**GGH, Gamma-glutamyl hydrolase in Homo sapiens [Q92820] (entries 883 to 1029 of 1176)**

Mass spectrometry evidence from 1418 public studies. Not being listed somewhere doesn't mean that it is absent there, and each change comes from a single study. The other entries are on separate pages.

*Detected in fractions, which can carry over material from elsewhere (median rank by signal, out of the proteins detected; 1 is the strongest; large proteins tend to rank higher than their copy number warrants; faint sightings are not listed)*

  virions (Zaire ebolavirus with Homo sapiens)	#680 of 3300 (1 study)
  fibroblasts, organelles (Homo sapiens with Murine respirovirus)	#1000 of 6700 (1 study)
  bronchoalveolar lavage fluid, depleted of abundant proteins	#500 of 1700 (1 study)
  kidney tubulointerstitium, cellular fraction	#550 of 2000 (1 study)
  kidney organoids, cellular fraction	#800 of 4100 (1 study)
  K562 cells, mitochondria	#710 of 3100 (1 study)
  SK-N-BE(2)-C cells, plasma membrane	#910 of 4900 (1 study)
  pancreatic stellate cells, culture medium	#610 of 2100 (1 study)
  BEL-1 cells, cell surface	#650 of 2300 (1 study)
  glomerulus, cellular fraction	#660 of 2300 (1 study)
  HEK293 cells, soluble fraction	#910 of 4300 (1 study)
  liver, microsomes	#870 of 3800 (1 study)
  liver, low-speed pellet	#850 of 3600 (1 study)
  HEK293F cells, cytoplasm	#1100 of 5700 (1 study)
  neuroblastoma xenograft, plasma membrane	#940 of 4400 (1 study)
  RPMI 8226 cells, cell surface	#700 of 2400 (1 study)
  MM.1S cells, cell surface	#780 of 2900 (1 study)
  BEAS-2B cells, cytoplasm	#950 of 3800 (1 study)
  HCT116 cells, cytoplasm	#880 of 3200 (1 study)
  PC-3 cells, membranes	#1100 of 4600 (1 study)
  HEK293T cells, REEP5-positive ER membrane vesicles	#990 of 3700 (1 study)
  16HBE14o- cells, microvesicles	#1000 of 3800 (1 study)
  NB-EBC1 cells, plasma membrane	#1200 of 5000 (1 study)
  angular gyrus, sarkosyl-insoluble fraction	#1500 of 7500 (1 study)
  NLF cells, plasma membrane	#1200 of 4300 (1 study)
  BLaER1 cells, chromatin	#1300 of 4800 (1 study)
  iPSC-derived cardiac fibroblast matrix, decellularized extracellular matrix	#1500 of 5700 (1 study)
  engineered vascular tissue, ECM-enriched extract (guanidine)	#2100 of 7800 (1 study)

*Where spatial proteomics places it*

  lysosome	U2OS cells, Flp-In 293 cells, MRC-5 cells, fibroblasts, HFFF2 cells, liver, HEK293 cells, SGBS adipocytes, SGBS preadipocytes, iNeurons, CFBE41o- cells, A549 cells

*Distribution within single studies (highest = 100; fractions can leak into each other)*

  central nervous system cancer cell lines 100, large intestine cancer cell lines 88, endometrium cancer cell lines 87, skin cancer cell lines 85, down to stomach cancer cell lines 34
  HCC1569 cells 100, SK-BR-3 cells 87, LCC2 cells 62, MCF7 cells 54, down to HCC1187 cells 45
  T47D cells 100, HCC1419 cells 71, HCC38 cells 70, MCF7 cells 61, down to CAL-51 cells 39
  HCC1599 cells 100, HCC2157 cells 95, SUM185PE cells 74, MDA-MB-453 cells 62, down to MDA-MB-231 cells 41
  cortical neurons 100, neural progenitor cells 41, induced pluripotent stem cells 28
  hepatocytes 100, Kupffer cells 91, liver sinusoidal endothelial cells 13, hepatic stellate cells 8
  foreskin fibroblasts 100, embryoid bodies 53, induced pluripotent stem cells 35
  RKO cells 100, induced pluripotent stem cells 41, HT-29 cells 18
  embryoid bodies 100, foreskin fibroblasts 61, embryonic stem cells 43
  embryoid bodies 100, foreskin fibroblasts 67, embryonic stem cells 44
  BV-173 cells cell surface 100, SEM cells cell surface 83, TOM-1 cells cell surface 72, RS4;11 cells cell surface 71, down to EBV B lymphoblastoid cells cell surface 7
  MM1 cells 100, MOLM-13 cells 83, RS4;11 cells 66, KG-1 cells 66, down to ME-1 cells 8
  SH-4 cells 100, RPMI-7951 cells 88, SK-MEL-3 cells 76, SK-MEL-1 cells 58, down to G-361 cells 35
  SUP-B15 cells 100, MHH-CALL-3 cells 83, RCH-ACV cells 73, RPMI-8402 cells 68, down to KARPAS-45 cells 11
  TT cells 100, KYSE-270 cells 23, SU.86.86 cells 21, COR-L24 cells 4
  2102Ep cells 100, embryonic stem cells 45, foreskin fibroblasts 31
  Jurkat cells 100, HEK293T cells 50, SK-N-AS cells 42, CAL-33 cells 25
  stromal vascular fraction 100, white adipose tissue 39, adipocytes 21
  PLC/PRF/5 cells 100, HepG2 cells 97, HuH-6 cells 90, Huh7 cells 64, down to HLF cells 19
  LPS141 cells 100, SK-MEL-2 cells 93, NCI-H2030 cells 67, Jurkat cells 51, down to NCI-H1975 cells 17
  colorectal cancer cell lines culture medium 100, lung cancer cell lines culture medium 84, cancer-associated fibroblasts culture medium 61, pancreatic cancer cell lines culture medium 56
  MIA PaCa-2 cells 100, Panc 10.05 cells 74, HPAC cells 59, PANC-1 cells 55, down to SW1990 cells 33
  PLC/PRF/5 cells 100, HepG2 cells 97, Huh-6 cells 90, PH5CM-LTb1 cells 67, down to HLF cells 19
  NCI-H1437 cells culture medium 100, NCI-H1975 cells culture medium 35, NCI-H23 cells culture medium 12
  fractions of blood plasma: depleted of abundant proteins 100, extracellular vesicles 62
  JHOC-5 cells 100, IGROV1 cells 96, CaOV3 cells 83, SK-OV-3 cells 80, down to A2780 cells 23
  fractions of DiFi cells: non-vesicular fraction 100, heavy extracellular vesicles 59, extracellular vesicles 18
  fractions of HEK293T cells: REEP5-positive ER membrane vesicles 100, whole 40, microsomes 30
  fractions of HEK293T cells: SEC61b-positive ER membrane vesicles 100, microsomes 36, whole 20
  fractions of aorta: heparin cation exchange peak 100, whole extract 19, anion exchange late peak 18
  fractions of MDA-MB-231 cells: motile vesicles 100, large extracellular vesicles 85, blebbisomes 61, small extracellular vesicles 26

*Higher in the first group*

  human 1BR3-hTERT immortalized fibroblasts; 6 Gy irradiation (48 h) vs untreated, in PBRM1 knockout cells: 1.4-fold (n=2)
  human 22Rv1 prostate cancer cells vs human RWPE-1 benign prostate epithelial cells; 22Rv1 prostate cancer cells vs benign RWPE-1 cells, both in MEM: 4.7-fold (n=3)
  human A1847 ovarian cancer cells; dBET6-resistant vs parental: 2.9-fold (n=4)
  human A1847 ovarian cancer cells; thalidomide-degrader-resistant vs parental: 1.6-fold (n=4)
  adrenal gland tissue from children; adrenocortical tumour vs normal adrenal tissue: 2.3-fold (n=32)
  primary B cells isolated from human peripheral blood and cultured; EBV infection (28 days) vs uninfected: 2-fold (n=3)
  sorted CD14++CD16- classical blood monocytes of adults; ARDS vs healthy control: 2-fold (n=4)
  immunodepleted blood plasma of adult volunteers in a typhoid challenge study; wild-type toxigenic S. Typhi infection at diagnosis vs baseline before infection: 1.6-fold (n=10)
  engineered cardiac microtissues from human embryonic stem cell-derived cardiomyocytes and fibroblasts; hESC-macrophage engraftment vs no macrophages, day 3: 1.6-fold (n=7)
  chronically stimulated human primary CD8+ T cells expanded in culture; TWS119 (7 µmol/L) vs DMSO: 1.7-fold (n=3)
  human cerebral organoids derived from stem cells; day 25 vs day 0 of differentiation: 1.4-fold (n=4)
  human cerebral organoids derived from stem cells; day 43 vs day 0 of differentiation: 1.6-fold (n=4)
  human cerebral organoids derived from stem cells; day 70 vs day 0 of differentiation: 2.1-fold (n=4)
  human cerebral organoids derived from stem cells; day 120 vs day 0 of differentiation: 2.6-fold (n=4)
  formalin-fixed paraffin-embedded tissue from colorectal cancer patients; primary colorectal cancer tumour vs normal colon tissue: 1.8-fold (n=16)
  newly synthesized secreted proteins in culture medium of patient-derived colon organoids; microsatellite stable colorectal cancer vs healthy colon: 13-fold (n=3)
  conditioned basal media from primary human coronary artery smooth muscle cells; L37AY40A mutant anastellin (30 µM, 24 h) vs untreated: 1.5-fold (n=3)
  cortical neurons differentiated from human induced pluripotent stem cells vs neural progenitor cells differentiated from human induced pluripotent stem cells; neurons vs neural progenitor cells: 2.3-fold (n=6)
  10-week cortical organoids differentiated from human induced pluripotent stem cells vs human induced pluripotent stem cells (UCLiOO017-A-1 line); cortical organoids (IDMA medium) vs undifferentiated iPSCs: 6.9-fold (n=3)
  10-week cortical organoids differentiated from human induced pluripotent stem cells vs human induced pluripotent stem cells (UCLiOO017-A-1 line); cortical organoids (BrainPhys medium) vs undifferentiated iPSCs: 6.6-fold (n=3)
  human neocortex-derived neuroepithelial stem cell cultures; 30 days of differentiation vs undifferentiated stem cells: 3.1-fold (n=3)
  human neocortex-derived neuroepithelial stem cell cultures; 60 days of differentiation vs undifferentiated stem cells: 5.5-fold (n=3)
  human neocortex-derived neuroepithelial stem cell cultures; 90 days of differentiation vs undifferentiated stem cells: 5.5-fold (n=3)
  human neocortex-derived neuroepithelial stem cell cultures; 120 days of differentiation vs undifferentiated stem cells: 8.7-fold (n=2)
  serum-free conditioned medium (secretome) of human DLD1 colorectal cancer cells; TXNIP knockout vs non-targeting control: 1.4-fold (n=3)
  embryoid bodies differentiated from human hi12 iPSCs vs human hi12 induced pluripotent stem cells; embryoid bodies vs iPSCs: 1.5-fold (n=3)
  embryoid bodies differentiated from human H9 embryonic stem cells vs human H9 embryonic stem cells; embryoid body differentiation vs undifferentiated stem cells: 2.3-fold (n=3)
  embryoid bodies differentiated from human HS980 embryonic stem cells vs human HS980 embryonic stem cells; embryoid body differentiation vs undifferentiated stem cells: 2.2-fold (n=3)
  esophageal biopsies from people; active eosinophilic esophagitis vs controls without active disease: 2.5-fold (n=15)
  human EW-1 Ewing sarcoma cells with doxycycline-inducible EWSR1-FLI1 shRNA; doxycycline-induced EWSR1-FLI1 knockdown vs untreated: 1.7-fold (n=3)
  human GSC456 glioblastoma stem cells; YRDC knockdown vs control knockdown, both in high threonine medium: 1.8-fold (n=4)
  human HEK293 cells; ATP5F1B knockout vs wild type: 1.7-fold (n=3)
  human HEK293 wild-type cells; hypoxia (1% O2, 1 week) vs normoxia (21% O2): 1.6-fold (n=3)
  human HEK293T cells; chronic heat stress 39 °C for 4 days vs 37 °C, Hsp90β knockout: 1.8-fold (n=3)
  human HEK293T cells; TIMMDC1 knockout vs wild type: 1.5-fold (n=3)
  CD34-positive hematopoietic stem cells from mobilized peripheral blood of healthy donors, expanded in vitro; 14 days on 2D polystyrene vs day 0: 1.5-fold (n=4)
  CD34-positive hematopoietic stem cells from mobilized peripheral blood of healthy donors, expanded in vitro; 14 days on 3D PDMS scaffolds vs day 0: 1.6-fold (n=4)
  human Hep3B hepatoma cells with endogenous PNPLA3 (HiBiT-tagged); PNPLA3-I148M vs wild-type PNPLA3: 1.8-fold (n=8)
  human Hep3B hepatoma cells with endogenous PNPLA3 (HiBiT-tagged); PNPLA3-I148M vs wild-type PNPLA3, both treated with oleic acid for 16 h: 1.9-fold (n=8)
  human induced pluripotent stem cells undergoing hepatogenic differentiation; day 12 of hepatogenic differentiation vs day 0 undifferentiated: 6.4-fold (n=4)
  human induced pluripotent stem cells undergoing hepatogenic differentiation; day 12 of HC3X differentiation vs day 0 undifferentiated: 7.4-fold (n=4)
  human induced pluripotent stem cells undergoing hepatogenic differentiation; day 20 of HC3X differentiation vs day 0 undifferentiated: 11-fold (n=4)
  human HL-60 acute myeloid leukemia cells; venetoclax-azacitidine resistant subline vs parental: 1.9-fold (n=4)
  human HMC3 microglial cells; narciclasine (24 h) vs DMSO: 1.6-fold (n=3)
  induced hepatocytes differentiated from human iPSCs in culture vs human induced pluripotent stem cells; induced hepatocytes vs iPSCs, both control: 7-fold (n=5)
  human hiPSC-derived Ngn2-induced neurons vs human hiPSCs; Ngn2-induced neurons (18 days) vs hiPSCs: 11-fold (n=2)
  human iPSC-derived NGN2-induced glutamatergic neurons; differentiation time point 10 vs time point 1: 6.6-fold (n=2)
  H9 human embryonic stem cells differentiating into induced neurons by NGN2 induction; day 2 vs day 0 of neuronal differentiation: 2-fold (n=2)
  H9 human embryonic stem cells differentiating into induced neurons by NGN2 induction; day 4 vs day 0 of neuronal differentiation: 2.8-fold (n=2)
  H9 human embryonic stem cells differentiating into induced neurons by NGN2 induction; day 6 vs day 0 of neuronal differentiation: 3.1-fold (n=2)
  H9 human embryonic stem cells differentiating into induced neurons by NGN2 induction; day 8 vs day 0 of neuronal differentiation: 2.2-fold (n=2); this study has 2 more such comparisons
  human iPSC-derived NGN2-induced glial-free excitatory neurons (igNeurons) differentiated from iPSCs; 9 days of differentiation vs undifferentiated iPSCs: 3-fold (n=3)
  human iPSC-derived NGN2-induced glial-free excitatory neurons (igNeurons) differentiated from iPSCs; day 40 neurons vs undifferentiated iPSCs: 4.4-fold (n=3)
  human iPSC-derived cells carrying doxycycline-inducible NGN2, cultured feeder-free; day 7 of neuronal induction vs undifferentiated iPSCs: 2.3-fold (n=3)
  human iPSC-derived cells carrying doxycycline-inducible NGN2, cultured feeder-free; day 14 of neuronal induction vs undifferentiated iPSCs: 2.4-fold (n=3)
  infrarenal abdominal aorta tissue from human adults; aneurysm tissue without thrombus vs control aorta: 2-fold (n=5)
  small extracellular vesicles from the supernatant of human iPSC-derived astrocytes; JC polyomavirus infection (day 14) vs mock infection: 3-fold (n=4)
  small extracellular vesicles from the supernatant of human iPSC-derived astrocytes; JC polyomavirus infection (day 21) vs mock infection: 3.5-fold (n=4)
  small extracellular vesicles from the supernatant of human iPSC-derived astrocytes; JC polyomavirus infection (day 28) vs mock infection: 4.6-fold (n=4)
  human induced pluripotent stem cells differentiated into keratinocytes in culture; day 17 of differentiation vs day 0: 2.9-fold (n=5)
  human KOLF2.1J iPSCs differentiated into neurons in culture; day 3 of neuronal differentiation vs undifferentiated iPSCs: 1.6-fold (n=5)
  human KOLF2.1J iPSCs differentiated into neurons in culture; day 10 of neuronal differentiation vs undifferentiated iPSCs: 2-fold (n=5)
  human KOLF2.1J iPSCs differentiated into neurons in culture; day 14 of neuronal differentiation vs undifferentiated iPSCs: 2-fold (n=5)
  human KOLF2.1J iPSCs differentiated into neurons in culture; day 21 of neuronal differentiation vs undifferentiated iPSCs: 2-fold (n=5)
  human KOLF2.1J iPSCs differentiated into neurons in culture; day 28 of neuronal differentiation vs undifferentiated iPSCs: 2-fold (n=5)
  human NGN3-inducible iPSC-derived neurons (NGN3m line) differentiated in culture; day 3 vs day 0 of doxycycline-induced NGN3 differentiation: 1.9-fold (n=3)
  human NGN3-inducible iPSC-derived neurons (NGN3m line) differentiated in culture; day 5 vs day 0 of doxycycline-induced NGN3 differentiation: 2.2-fold (n=3)
  human Ff-I01 iPSCs differentiated into hepatocyte-like cells in 2D culture; day 9 of differentiation vs day 0 iPSCs: 1.7-fold (n=3)
  human Ff-I01 iPSCs differentiated into hepatocyte-like cells in 2D culture; day 11 of differentiation vs day 0 iPSCs: 3.1-fold (n=3)
  human Ff-I01 iPSCs differentiated into hepatocyte-like cells in 2D culture; day 13 of differentiation vs day 0 iPSCs: 3.4-fold (n=3)
  human Ff-I01 iPSCs differentiated into hepatocyte-like cells in 2D culture; day 17 of differentiation vs day 0 iPSCs: 14-fold (n=2)
  human Ff-I01 iPSCs differentiated into hepatocyte-like cells in 2D culture; day 21 of differentiation vs day 0 iPSCs: 12-fold (n=3)
  immortalized human KM155C25 skeletal muscle satellite cells; differentiation day 1 (24 h) vs proliferating myoblasts (day -1): 1.4-fold (n=3)
  liver tissue from patients with hepatocellular carcinoma; hepatocellular carcinoma tumor vs adjacent non-tumor tissue: 2.3-fold (n=124)
  fresh-frozen tumour tissue from patients with liver or bile duct cancers; hepatocellular carcinoma vs intrahepatic cholangiocarcinoma on normal liver: 1.9-fold (n=6)
  immune cell-depleted cell pellets (tumor, hepatocyte and stromal cells) from liver tissue of patients with hepatocellular carcinoma; hepatocellular carcinoma tumor vs adjacent non-tumorous liver: 2.8-fold (n=29)
  human LUHMES cells differentiated towards neurons in culture; day 15 of differentiation vs day 0, wild type: 5.3-fold (n=3)
  membrane proteins from human lung adenocarcinoma cell lines; CL1-5 cell line vs CL1-0 cell line: 8.7-fold (n=3)
  early-stage non-small cell lung cancer tumours; squamous cell carcinoma vs adenocarcinoma: 1.3-fold (n=32)
  early-stage non-small cell lung cancer tumours; large cell neuroendocrine carcinoma vs adenocarcinoma: 1.5-fold (n=10)
  FACS-sorted green-labelled human M1B26 cells (transformed MCF10A derivative) vs FACS-sorted red-labelled human MCF10A breast epithelial cells; transformed M1B26 cells vs MCF10A cells: 2.2-fold (n=5)
  human MM.1S multiple myeloma cells; E14 (1 µM, 18 h) vs DMSO: 1.9-fold (n=4)
  3D neural stem cell spheroids derived from human SBAD2 iPSCs by neural induction vs human SBAD2 induced pluripotent stem cells; day 21 neural stem cells vs day 0 iPSCs: 2.7-fold (n=5)
  hSYN1::dTomato-positive cells FACS-sorted from telencephalic organoids grown from human H9 dual reporter stem cells; day 120 vs day 40 in hSYN1::dTomato+ neurons: 1.7-fold (n=3)
  formalin-fixed paraffin-embedded pancreas tissue from people; acinar cell carcinoma vs normal: 29-fold (n=9)
  formalin-fixed paraffin-embedded pancreas tissue from people; pancreatoblastoma vs normal: 74-fold (n=9)
  formalin-fixed paraffin-embedded pancreas tissue from people; pancreatic ductal adenocarcinoma vs normal: 3.3-fold (n=9)